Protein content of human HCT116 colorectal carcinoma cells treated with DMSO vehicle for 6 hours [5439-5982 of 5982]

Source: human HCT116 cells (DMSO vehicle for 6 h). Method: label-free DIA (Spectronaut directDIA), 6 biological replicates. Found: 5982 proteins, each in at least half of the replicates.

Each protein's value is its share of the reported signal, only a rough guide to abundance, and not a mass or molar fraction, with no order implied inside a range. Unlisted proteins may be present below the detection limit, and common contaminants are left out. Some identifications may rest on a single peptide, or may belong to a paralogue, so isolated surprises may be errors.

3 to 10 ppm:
AAMDC (Mth938 domain-containing protein); ABHD12 (Lysophosphatidylserine lipase ABHD12); ABHD6 (Monoacylglycerol lipase ABHD6); ACAD10 (Acyl-CoA dehydrogenase family member 10); ACSF2 (Medium-chain acyl-CoA ligase ACSF2, mitochondrial); ADAT3 (Probable inactive tRNA-specific adenosine deaminase-like protein 3); AFAP1 (Actin filament-associated protein 1); AJUBA (LIM domain-containing protein ajuba); AKAP1 (A-kinase anchor protein 1, mitochondrial); AKAP10 (A-kinase anchor protein 10, mitochondrial); AKAP11 (A-kinase anchor protein 11); AKTIP (AKT-interacting protein); ALG3 (Dol-P-Man:Man(5)GlcNAc(2)-PP-Dol alpha-1,3-mannosyltransferase); ALKBH1 (Nucleic acid dioxygenase ALKBH1); ANAPC13 (Anaphase-promoting complex subunit 13); ANK3 (Ankyrin-3); ANKRD13A (Ankyrin repeat domain-containing protein 13A).
AREG (Amphiregulin); ARHGAP26 (Rho GTPase-activating protein 26); ARHGAP32 (Rho GTPase-activating protein 32); ARHGAP35 (Rho GTPase-activating protein 35); ARHGAP5 (Rho GTPase-activating protein 5); ARHGEF11 (Rho guanine nucleotide exchange factor 11); ARHGEF35 (Rho guanine nucleotide exchange factor 35); ARID4B (AT-rich interactive domain-containing protein 4B); ARVCF (Splicing regulator ARVCF); ATP11A (Phospholipid-transporting ATPase IH); ATP13A3 (Polyamine-transporting ATPase 13A3); ATXN3 (Ataxin-3); AUH (Methylglutaconyl-CoA hydratase, mitochondrial); B3GALT6 (Beta-1,3-galactosyltransferase 6); B3GNT2 (N-acetyllactosaminide beta-1,3-N-acetylglucosaminyltransferase 2); B3GNTL1 (Queuosine-tRNA galactosyltransferase); B4GALT7 (Beta-1,4-galactosyltransferase 7).
BAD (Bcl2-associated agonist of cell death); BCAS3 (BCAS3 microtubule associated cell migration factor); BET1L (BET1-like protein); BIRC5 (Baculoviral IAP repeat-containing protein 5); BMAL1 (Basic helix-loop-helix ARNT-like protein 1); BOD1 (Biorientation of chromosomes in cell division protein 1); BOLA3 (BolA-like protein 3); BORCS5 (BLOC-1-related complex subunit 5); BRD7 (Bromodomain-containing protein 7); C1orf52 (UPF0690 protein C1orf52); C6orf47 (Uncharacterized protein C6orf47); CAMSAP3 (Calmodulin-regulated spectrin-associated protein 3); CASC3 (Protein CASC3); CASKIN2 (Caskin-2); CCDC91 (Coiled-coil domain-containing protein 91); CCNDBP1 (Cyclin-D1-binding protein 1); CCNE1 (G1/S-specific cyclin-E1).
CCNT2 (Cyclin-T2); CCP110 (Centriolar coiled-coil protein of 110 kDa); CD82 (CD82 antigen); CDC25C (M-phase inducer phosphatase 3); CDC42BPG (Serine/threonine-protein kinase MRCK gamma); CDC42EP2 (Cdc42 effector protein 2); CDC7 (Cell division cycle 7-related protein kinase); CDCA7 (Cell division cycle-associated protein 7); CDH3 (Cadherin-3); CDK8 (Cyclin-dependent kinase 8); CDKAL1 (Threonylcarbamoyladenosine tRNA methylthiotransferase); CDT1 (DNA replication factor Cdt1); CEP97 (Centrosomal protein of 97 kDa); CFAP97 (Cilia- and flagella-associated protein 97); CHCHD6 (MICOS complex subunit MIC25); CHST14 (Carbohydrate sulfotransferase 14); CIT (Citron Rho-interacting kinase).
CIZ1 (Cip1-interacting zinc finger protein); CLK1 (Dual specificity protein kinase CLK1); CNNM4 (Metal transporter CNNM4); COMMD9 (COMM domain-containing protein 9); COQ8A (Atypical kinase COQ8A, mitochondrial); CXXC1 (CXXC-type zinc finger protein 1); CYB561 (Transmembrane ascorbate-dependent reductase CYB561); CYB5R4 (Cytochrome b5 reductase 4); CYFIP2 (Cytoplasmic FMR1-interacting protein 2); CYP1B1 (Cytochrome P450 1B1); DDX59 (Probable ATP-dependent RNA helicase DDX59); DECR2 (Peroxisomal 2,4-dienoyl-CoA reductase [(3E)-enoyl-CoA-producing]); DENND10 (DENN domain-containing protein 10); DGKI/DGKZ (Diacylglycerol kinase iota); DHRS11 (Dehydrogenase/reductase SDR family member 11); DHRS2 (Dehydrogenase/reductase SDR family member 2, mitochondrial); DHTKD1 (2-oxoadipate dehydrogenase complex component E1).
DIPK2A (Divergent protein kinase domain 2A); DIS3L (DIS3-like exonuclease 1); DNAJB2 (DnaJ homolog subfamily B member 2); DNAJC15 (DnaJ homolog subfamily C member 15); DNLZ (DNL-type zinc finger protein); DOCK1 (Dedicator of cytokinesis protein 1); DOCK6 (Dedicator of cytokinesis protein 6); DOCK9 (Dedicator of cytokinesis protein 9); DPYSL5 (Dihydropyrimidinase-related protein 5); DTL (Denticleless protein homolog); DUSP11 (RNA/RNP complex-1-interacting phosphatase); E2F3 (Transcription factor E2F3); E2F6 (Transcription factor E2F6); ECSIT (Evolutionarily conserved signaling intermediate in Toll pathway, mitochondrial); EDEM2 (ER degradation-enhancing alpha-mannosidase-like protein 2); EEF1AKMT1 (EEF1A lysine methyltransferase 1); EHMT1 (Histone-lysine N-methyltransferase EHMT1).
EIF4EBP2 (Eukaryotic translation initiation factor 4E-binding protein 2); ELFN2 (Protein phosphatase 1 regulatory subunit 29); ERCC4 (DNA repair endonuclease XPF); EXT2 (Exostosin-2); FAM118A (Protein FAM118A); FAM234A (Protein FAM234A); FAM83F (Protein FAM83F); FARS2 (Phenylalanine--tRNA ligase, mitochondrial); FAS (Tumor necrosis factor receptor superfamily member 6); FBXO11 (F-box only protein 11); FDX2 (Ferredoxin-2, mitochondrial); FGFR1OP2 (FGFR1 oncogene partner 2); FHIP1B (FHF complex subunit HOOK-interacting protein 1B); FIGNL1 (Fidgetin-like protein 1); FKBP7 (Peptidyl-prolyl cis-trans isomerase FKBP7); FNIP2 (Folliculin-interacting protein 2); FRMD5 (FERM domain-containing protein 5).
FTL (Ferritin light chain); FZD6 (Frizzled-6); GALNT3 (Polypeptide N-acetylgalactosaminyltransferase 3); GCAT (2-amino-3-ketobutyrate coenzyme A ligase, mitochondrial); GCFC2 (Intron Large complex component GCFC2); GMEB2 (Glucocorticoid modulatory element-binding protein 2); GNB1L (Guanine nucleotide-binding protein subunit beta-like protein 1); GOSR2 (Golgi SNAP receptor complex member 2); GPAM (Glycerol-3-phosphate acyltransferase 1, mitochondrial); GPATCH8 (G patch domain-containing protein 8); GPCPD1 (Glycerophosphocholine phosphodiesterase GPCPD1); GPRIN1 (G protein-regulated inducer of neurite outgrowth 1); GRHL2 (Grainyhead-like protein 2 homolog); GSE1 (Genetic suppressor element 1); GSTCD (Glutathione S-transferase C-terminal domain-containing protein); GTPBP6 (Putative GTP-binding protein 6); HAUS7 (HAUS augmin-like complex subunit 7).
HEATR5B (HEAT repeat-containing protein 5B); HELZ (Probable helicase with zinc finger domain); HOOK3 (Protein Hook homolog 3); HPS3 (BLOC-2 complex member HPS3); HS2ST1 (Heparan sulfate 2-O-sulfotransferase 1); IFNGR1 (Interferon gamma receptor 1); IGSF8 (Immunoglobulin superfamily member 8); ING3 (Inhibitor of growth protein 3); ING5 (Inhibitor of growth protein 5); INO80 (Chromatin-remodeling ATPase INO80); INSR (Insulin receptor); IQSEC1 (IQ motif and SEC7 domain-containing protein 1); IRF6 (Interferon regulatory factor 6); JAK1 (Tyrosine-protein kinase JAK1); JMJD1C (Probable JmjC domain-containing histone demethylation protein 2C); JMY (Junction-mediating and -regulatory protein); KANK2 (KN motif and ankyrin repeat domain-containing protein 2).
KDM3A (Lysine-specific demethylase 3A); KLF5 (Krueppel-like factor 5); KNL1 (Outer kinetochore KNL1 complex subunit KNL1); LAMC2 (Laminin subunit gamma-2); LENG1 (Leukocyte receptor cluster member 1); LENG8 (Leukocyte receptor cluster member 8); LETMD1 (LETM1 domain-containing protein 1); LIAS (Lipoyl synthase, mitochondrial); LIG4 (DNA ligase 4); LRATD2 (Protein LRATD2); MAF1 (Repressor of RNA polymerase III transcription MAF1 homolog); MAGED1 (Melanoma-associated antigen D1); MAP1B/MAP1A (Microtubule-associated protein 1B); MAP7D1 (MAP7 domain-containing protein 1); MBD1 (Methyl-CpG-binding domain protein 1); MDK (Midkine); MDM4 (Protein Mdm4).
MED13L (Mediator of RNA polymerase II transcription subunit 13-like); MED9 (Mediator of RNA polymerase II transcription subunit 9); MEF2D (Myocyte-specific enhancer factor 2D); MEN1 (Menin); METTL15 (12S rRNA N(4)-cytidine methyltransferase METTL15); METTL17 (Ribosome assembly protein METTL17, mitochondrial); MIB1 (E3 ubiquitin-protein ligase MIB1); MICAL3 ([F-actin]-monooxygenase MICAL3); MICALL1 (MICAL-like protein 1); MICB (MHC class I polypeptide-related sequence B); MICU2 (Calcium uptake protein 2, mitochondrial); MIOS (GATOR2 complex protein MIOS); MLYCD (Malonyl-CoA decarboxylase, mitochondrial); MMGT1 (ER membrane protein complex subunit 5); MOCOS (Molybdenum cofactor sulfurase); MPZL2 (Myelin protein zero-like protein 2); MRPL51 (Large ribosomal subunit protein mL51).
MRPS33 (Small ribosomal subunit protein mS33); MTCL2 (Microtubule cross-linking factor 2); MTG1 (Mitochondrial ribosome-associated GTPase 1); MTIF3 (Translation initiation factor IF-3, mitochondrial); MVK (Mevalonate kinase); N4BP1 (NEDD4-binding protein 1); NARF (Nuclear prelamin A recognition factor); NAV1 (Neuron navigator 1); NCOA7 (Nuclear receptor coactivator 7); NDUFAF5 (Arginine-hydroxylase NDUFAF5, mitochondrial); NECTIN3 (Nectin-3); NFIL3 (Nuclear factor interleukin-3-regulated protein); NFKBIB (NF-kappa-B inhibitor beta); NHSL1 (NHS-like protein 1); NIPA1 (Magnesium transporter NIPA1); NKAPD1 (Uncharacterized protein NKAPD1); NKTR (NK-tumor recognition protein).
NLRX1 (NLR family member X1); NPAT (Protein NPAT); NR2C2 (Nuclear receptor subfamily 2 group C member 2); NR3C1 (Glucocorticoid receptor); NSMAF (Protein FAN); NUDT8 (Mitochondrial coenzyme A diphosphatase NUDT8); OBI1 (ORC ubiquitin ligase 1); ONECUT3/ONECUT2/ONECUT1 (One cut domain family member 3); OSBPL2 (Oxysterol-binding protein-related protein 2); OSGEPL1 (tRNA N6-adenosine threonylcarbamoyltransferase, mitochondrial); OSTC (Oligosaccharyltransferase complex subunit OSTC); OTULINL (Inactive ubiquitin thioesterase OTULINL); PARP12 (Protein mono-ADP-ribosyltransferase PARP12); PARVB (Beta-parvin); PASK (PAS domain-containing serine/threonine-protein kinase); PATL1 (Protein PAT1 homolog 1); PBXIP1 (Pre-B-cell leukemia transcription factor-interacting protein 1).
PDCD4 (Programmed cell death protein 4); PDE4DIP (Myomegalin); PGM2L1 (Glucose 1,6-bisphosphate synthase); PHC3 (Polyhomeotic-like protein 3); PHF3 (PHD finger protein 3); PHLDB1 (Pleckstrin homology-like domain family B member 1); PIAS1 (E3 SUMO-protein ligase PIAS1); PIKFYVE (1-phosphatidylinositol 3-phosphate 5-kinase); PITPNM1 (Membrane-associated phosphatidylinositol transfer protein 1); PKIB (cAMP-dependent protein kinase inhibitor beta); PLAAT3 (Phospholipase A and acyltransferase 3); PLEKHO2 (Pleckstrin homology domain-containing family O member 2); PLOD2 (Procollagen-lysine,2-oxoglutarate 5-dioxygenase 2); PNPLA2 (Patatin-like phospholipase domain-containing protein 2); POLR2M (DNA-directed RNA polymerase II subunit GRINL1A); POM121 (Nuclear envelope pore membrane protein POM 121); POMGNT1 (Protein O-linked-mannose beta-1,2-N-acetylglucosaminyltransferase 1).
PRKAB2 (5'-AMP-activated protein kinase subunit beta-2); PRKCI (Protein kinase C iota type); PRXL2B (Prostamide/prostaglandin F synthase); PTCD2 (Pentatricopeptide repeat-containing protein 2, mitochondrial); PTDSS1 (Phosphatidylserine synthase 1); PTPRG (Receptor-type tyrosine-protein phosphatase gamma); PUS3 (tRNA pseudouridine(38/39) synthase); PUS7L (Pseudouridylate synthase PUS7L); PUSL1 (tRNA pseudouridine synthase-like 1); RAP1GAP2 (Rap1 GTPase-activating protein 2); RAP2C (Ras-related protein Rap-2c); RBPJ (Recombining binding protein suppressor of hairless); RCOR3 (REST corepressor 3); REL (Proto-oncogene c-Rel); RELB (Transcription factor RelB); RIGI (Antiviral innate immune response receptor RIG-I); RIPK2 (Receptor-interacting serine/threonine-protein kinase 2).
RLF (Zinc finger protein Rlf); RNF113A (E3 ubiquitin-protein ligase RNF113A); RNF138 (E3 ubiquitin-protein ligase RNF138); RNF4 (E3 ubiquitin-protein ligase RNF4); ROR2 (Tyrosine-protein kinase transmembrane receptor ROR2); RPAP2 (Putative RNA polymerase II subunit B1 CTD phosphatase RPAP2); RSAD1 (Radical S-adenosyl methionine domain-containing protein 1, mitochondrial); RUFY3 (Protein RUFY3); RXRA (Retinoic acid receptor RXR-alpha); SBF1 (Myotubularin-related protein 5); SCYL3 (Protein-associating with the carboxyl-terminal domain of ezrin); SDC1 (Syndecan-1); SDHD (Succinate dehydrogenase [ubiquinone] cytochrome b small subunit, mitochondrial); SERINC1 (Serine incorporator 1); SH3BP5L (SH3 domain-binding protein 5-like); SH3RF1 (E3 ubiquitin-protein ligase SH3RF1); SHB (SH2 domain-containing adapter protein B).
SHROOM2 (Protein Shroom2); SINHCAF (SIN3-HDAC complex-associated factor); SIPA1L3 (Signal-induced proliferation-associated 1-like protein 3); SKIC3 (Superkiller complex protein 3); SLC35E1 (Solute carrier family 35 member E1); SLC35F2 (Solute carrier family 35 member F2); SLC35F6 (Solute carrier family 35 member F6); SLC37A4 (Glucose-6-phosphate exchanger SLC37A4); SLC9A6 (Sodium/hydrogen exchanger 6); SLCO4A1 (Solute carrier organic anion transporter family member 4A1); SMAD3 (Mothers against decapentaplegic homolog 3); SMARCAL1 (SWI/SNF-related matrix-associated actin-dependent regulator of chromatin subfamily A-like protein 1); SMG1 (Serine/threonine-protein kinase SMG1); SMG6 (Telomerase-binding protein EST1A); SNX16 (Sorting nexin-16); SORT1 (Sortilin); SP3 (Transcription factor Sp3).
SPINDOC (Spindlin interactor and repressor of chromatin-binding protein); SPPL2A (Signal peptide peptidase-like 2A); SSH1 (Protein phosphatase Slingshot homolog 1); STAMBPL1 (AMSH-like protease); STK38 (Serine/threonine-protein kinase 38); SUFU (Suppressor of fused homolog); SUOX (Sulfite oxidase, mitochondrial); SVIL (Supervillin); SYNJ2 (Synaptojanin-2); TADA3 (Transcriptional adapter 3); TAF8 (Transcription initiation factor TFIID subunit 8); TARBP2 (RISC-loading complex subunit TARBP2); TBC1D23 (TBC1 domain family member 23); TBCEL (Tubulin-specific chaperone cofactor E-like protein); TCF3 (Transcription factor E2-alpha); TCF7L2 (Transcription factor 7-like 2); TDRD7 (Tudor domain-containing protein 7).
TENT2 (Poly(A) RNA polymerase GLD2); TGFBR1 (TGF-beta receptor type-1); TJP3 (Tight junction protein ZO-3); TMBIM1 (Protein lifeguard 3); TMED3 (Transmembrane emp24 domain-containing protein 3); TMEM147 (BOS complex subunit TMEM147); TMEM222 (Transmembrane protein 222); TMEM245 (Transmembrane protein 245); TMEM63B (Mechanosensitive cation channel TMEM63B); TMEM69 (Transmembrane protein 69); TNFRSF10B (Tumor necrosis factor receptor superfamily member 10B); TNRC6A (Trinucleotide repeat-containing gene 6A protein); TNRC6B (Trinucleotide repeat-containing gene 6B protein); TNS3 (Tensin-3); TOMM20 (Mitochondrial import receptor subunit TOM20 homolog); TOPBP1 (DNA topoisomerase 2-binding protein 1); TOR4A (Torsin-4A).
TP53I3 (Quinone oxidoreductase PIG3); TRAPPC2/TRAPPC2B (Trafficking protein particle complex subunit 2); TRAPPC8 (Trafficking protein particle complex subunit 8); TRAPPC9 (Trafficking protein particle complex subunit 9); TRIM24 (Transcription intermediary factor 1-alpha); TRMT10A (tRNA methyltransferase 10 homolog A); TRPC4AP (Short transient receptor potential channel 4-associated protein); TSPAN14 (Tetraspanin-14); TTK (Dual specificity protein kinase TTK); TUT1 (Speckle targeted PIP5K1A-regulated poly(A) polymerase); TYW1 (S-adenosyl-L-methionine-dependent tRNA 4-demethylwyosine synthase TYW1); TYW3 (tRNA wybutosine-synthesizing protein 3 homolog); UBR3 (E3 ubiquitin-protein ligase UBR3); UEVLD (Ubiquitin-conjugating enzyme E2 variant 3); UMAD1 (UBAP1-MVB12-associated (UMA)-domain containing protein 1); USE1 (Vesicle transport protein USE1); VANGL1 (Vang-like protein 1).
VGF (Neurosecretory protein VGF); VPS13B (Intermembrane lipid transfer protein VPS13B); VPS50 (Syndetin); VPS52 (Vacuolar protein sorting-associated protein 52 homolog); VRK3 (Serine/threonine-protein kinase VRK3); WDR13 (WD repeat-containing protein 13); WDR45B (WD repeat domain phosphoinositide-interacting protein 3); WDR83 (WD repeat domain-containing protein 83); WDTC1 (WD and tetratricopeptide repeats protein 1); WIZ (Protein Wiz); WLS (Protein wntless homolog); WRN (Bifunctional 3'-5' exonuclease/ATP-dependent helicase WRN); ZBTB2 (Zinc finger and BTB domain-containing protein 2); ZC3H4 (Zinc finger CCCH domain-containing protein 4); ZCCHC3 (Zinc finger CCHC domain-containing protein 3); ZCCHC4 (rRNA N(6)-adenosine-methyltransferase ZCCHC4); ZFC3H1 (Zinc finger C3H1 domain-containing protein).
ZFY/ZFX (Zinc finger Y-chromosomal protein); ZNF146 (Zinc finger protein OZF); ZNF281 (Zinc finger protein 281); ZNF330 (Zinc finger protein 330); ZNF346 (Zinc finger protein 346); ZNF385A (Zinc finger protein 385A); ZNF451 (E3 SUMO-protein ligase ZNF451); ZNF507 (Zinc finger protein 507); ZNF568 (Zinc finger protein 568); ZNF574 (Zinc finger protein 574); ZNF581 (Zinc finger protein 581); ZNF644 (Zinc finger protein 644); ZNF830 (Zinc finger protein 830); ZYG11B (Protein zyg-11 homolog B).

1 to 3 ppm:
ABHD5 (1-acylglycerol-3-phosphate O-acyltransferase ABHD5); ACOT8 (Acyl-coenzyme A thioesterase 8); ACP6 (Lysophosphatidic acid phosphatase type 6); AGO3 (Protein argonaute-3); AKT2 (RAC-beta serine/threonine-protein kinase); ALS2 (Alsin); ANKRD11 (Ankyrin repeat domain-containing protein 11); APBB2 (Amyloid beta precursor protein binding family B member 2); APOL2 (Apolipoprotein L2); ASB1 (Ankyrin repeat and SOCS box protein 1); AZI2 (5-azacytidine-induced protein 2); BRPF1 (Peregrin); BRWD1 (Bromodomain and WD repeat-containing protein 1); C3orf38 (Uncharacterized protein C3orf38); C9orf40 (Uncharacterized protein C9orf40); CDK16/CDK18 (Cyclin-dependent kinase 16).
CEBPZOS (Protein CEBPZOS); CLDN3 (Claudin-3); CLOCK (Circadian locomoter output cycles protein kaput); CMTR2 (Cap-specific mRNA (nucleoside-2'-O-)-methyltransferase 2); CRIPT (Cysteine-rich PDZ-binding protein); DENND1A (DENN domain-containing protein 1A); DLG5 (Disks large homolog 5); ELF3 (ETS-related transcription factor Elf-3); EXO1 (Exonuclease 1); EYA3 (Protein phosphatase EYA3); FBXO38 (F-box only protein 38); FPGS (Folylpolyglutamate synthase, mitochondrial); GDF15 (Growth/differentiation factor 15); GJB3 (Gap junction beta-3 protein); GPATCH2 (G patch domain-containing protein 2); H1-6 (Histone H1t).
HERPUD2 (Homocysteine-responsive endoplasmic reticulum-resident ubiquitin-like domain member 2 protein); HJURP (Holliday junction recognition protein); IGSF3 (Immunoglobulin superfamily member 3); IKZF5 (Zinc finger protein Pegasus); ITM2B (Integral membrane protein 2B); ITPRIP (Inositol 1,4,5-trisphosphate receptor-interacting protein); JPH1 (Junctophilin-1); JUN (Transcription factor Jun); KANSL3 (KAT8 regulatory NSL complex subunit 3); LAGE3 (EKC/KEOPS complex subunit LAGE3); LARGE2 (Xylosyl- and glucuronyltransferase LARGE2); LARP6 (La-related protein 6); LRCH4 (Leucine-rich repeat and calponin homology domain-containing protein 4); LRRC8C (Volume-regulated anion channel subunit LRRC8C); MAP4K3 (Mitogen-activated protein kinase kinase kinase kinase 3); MCCC1 (Methylcrotonoyl-CoA carboxylase subunit alpha, mitochondrial).
MCUR1 (Mitochondrial calcium uniporter regulator 1); METAP1D (Methionine aminopeptidase 1D, mitochondrial); METTL21A (Protein N-lysine methyltransferase METTL21A); MGA (MAX gene-associated protein); MITD1 (MIT domain-containing protein 1); MOSPD2 (Motile sperm domain-containing protein 2); MRTFA (Myocardin-related transcription factor A); MSL1 (Male-specific lethal 1 homolog); MYO5C (Unconventional myosin-Vc); NEBL/NEB (Nebulette); NFYA (Nuclear transcription factor Y subunit alpha); NRDE2 (Nuclear exosome regulator NRDE2); NUS1 (Dehydrodolichyl diphosphate synthase complex subunit NUS1); NXT1 (NTF2-related export protein 1); ORAI1 (Calcium release-activated calcium channel protein 1); ORMDL2/ORMDL1 (ORM1-like protein 2).
OXLD1 (Oxidoreductase-like domain-containing protein 1); PARP16 (Protein mono-ADP-ribosyltransferase PARP16); PBX1/PBX2 (Pre-B-cell leukemia transcription factor 1); PLCD1 (1-phosphatidylinositol 4,5-bisphosphate phosphodiesterase delta-1); PRR14L/PRR14 (Protein PRR14L); R3HDM4 (R3H domain-containing protein 4); RAD17 (Cell cycle checkpoint protein RAD17); RMC1 (Regulator of MON1-CCZ1 complex); RPS6KB2 (Ribosomal protein S6 kinase beta-2); RUNX1 (Runt-related transcription factor 1); SCAI (Protein SCAI); SCAND1 (SCAN domain-containing protein 1); SESN2 (Sestrin-2); SGMS2 (Phosphatidylcholine:ceramide cholinephosphotransferase 2); SH3D19 (SH3 domain-containing protein 19); SIRT7 (NAD-dependent protein deacetylase sirtuin-7).
SLC25A29 (Mitochondrial basic amino acids transporter); SLC25A36 (Solute carrier family 25 member 36); SLC27A6 (Long-chain fatty acid transport protein 6); SLC39A6 (Zinc transporter ZIP6); SLC66A2 (Solute carrier family 66 member 2); SNAPC3 (snRNA-activating protein complex subunit 3); SPIRE1 (Protein spire homolog 1); STEAP1 (STEAP1 protein); STOM (Stomatin); TANK (TRAF family member-associated NF-kappa-B activator); TAOK2 (Serine/threonine-protein kinase TAO2); TEPSIN (AP-4 complex accessory subunit Tepsin); TERF1 (Telomeric repeat-binding factor 1); TFPT (TCF3 fusion partner); TICAM1 (TIR domain-containing adapter molecule 1); TNS4 (Tensin-4).
TRIM4 (E3 ubiquitin-protein ligase TRIM4); TRMT13 (tRNA:m(4)X modification enzyme TRM13 homolog); TRPM4 (Transient receptor potential cation channel subfamily M member 4); TSC2 (Tuberin); TSPAN5 (Tetraspanin-5); TTF1 (Transcription termination factor 1); TXNL4B (Thioredoxin-like protein 4B); UGCG (Ceramide glucosyltransferase); UIMC1 (BRCA1-A complex subunit RAP80); UNC93B1 (Protein unc-93 homolog B1); USP25 (Ubiquitin carboxyl-terminal hydrolase 25); VMA12 (Vacuolar ATPase assembly protein VMA12); WDR59 (GATOR2 complex protein WDR59); YIF1A (Protein YIF1A); YOD1 (Ubiquitin thioesterase OTU1); ZFP36 (mRNA decay activator protein ZFP36).
ZNF131 (Zinc finger protein 131); ZNF440 (Zinc finger protein 440); ZNF639 (Zinc finger protein 639); ZNF691 (Zinc finger protein 691).

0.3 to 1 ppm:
AGGF1 (Angiogenic factor with G patch and FHA domains 1); ANKRD10 (Ankyrin repeat domain-containing protein 10); BANP (Protein BANP); BCAM (Basal cell adhesion molecule); CENPC (Centromere protein C); CORO7 (Coronin-7); COX16 (Cytochrome c oxidase assembly protein COX16 homolog, mitochondrial); HECTD3 (E3 ubiquitin-protein ligase HECTD3); HOXB9 (Homeobox protein Hox-B9); HYI (Putative hydroxypyruvate isomerase); IFRD1 (Interferon-related developmental regulator 1); INO80C (INO80 complex subunit C); ITPKC (Inositol-trisphosphate 3-kinase C); LCN2 (Neutrophil gelatinase-associated lipocalin).
MBLAC2 (Acyl-coenzyme A thioesterase MBLAC2); MTF2 (Metal-response element-binding transcription factor 2); PAPOLG (Poly(A) polymerase gamma); PEX6 (Peroxisomal ATPase PEX6); POC5 (Centrosomal protein POC5); PPIP5K1 (Inositol hexakisphosphate and diphosphoinositol-pentakisphosphate kinase 1); PTOV1 (Prostate tumor-overexpressed gene 1 protein); RFTN1 (Raftlin); SATB2 (DNA-binding protein SATB2); SDHAF4 (Succinate dehydrogenase assembly factor 4, mitochondrial); SEPTIN6 (Septin-6); SLC35A3 (UDP-N-acetylglucosamine transporter); SLC39A7 (Zinc transporter SLC39A7); SLC39A9 (Zinc transporter ZIP9).
SPTBN2 (Spectrin beta chain, non-erythrocytic 2); SRSF8 (Serine/arginine-rich splicing factor 8); STC2 (Stanniocalcin-2); TIFA (TRAF-interacting protein with FHA domain-containing protein A); UNC13D (Protein unc-13 homolog D); USP28 (Ubiquitin carboxyl-terminal hydrolase 28); USP38 (Ubiquitin carboxyl-terminal hydrolase 38); VAMP4 (Vesicle-associated membrane protein 4); WIPI1 (WD repeat domain phosphoinositide-interacting protein 1); WWP1 (NEDD4-like E3 ubiquitin-protein ligase WWP1).

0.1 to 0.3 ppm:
ASXL1 (Polycomb group protein ASXL1); CIR1 (Corepressor interacting with RBPJ 1); EGR2/EGR1/EGR3 (E3 SUMO-protein ligase EGR2); INO80B (INO80 complex subunit B); MED11 (Mediator of RNA polymerase II transcription subunit 11); PCBP4 (Poly(rC)-binding protein 4); PLAU (Urokinase-type plasminogen activator); PRKRIP1 (PRKR-interacting protein 1); SGO2 (Shugoshin 2); SLC16A7 (Monocarboxylate transporter 2); SYNE4 (Nesprin-4); VCF1 (Protein VCF1); ZNF316 (Zinc finger protein 316).

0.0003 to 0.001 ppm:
CMC4 (Cx9C motif-containing protein 4); MCAM (Cell surface glycoprotein MUC18); SLC43A2 (Large neutral amino acids transporter small subunit 4); SLC9A7 (Sodium/hydrogen exchanger 7).

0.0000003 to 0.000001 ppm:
PTPN3 (Tyrosine-protein phosphatase non-receptor type 3).

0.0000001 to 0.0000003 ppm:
RCE1 (CAAX prenyl protease 2).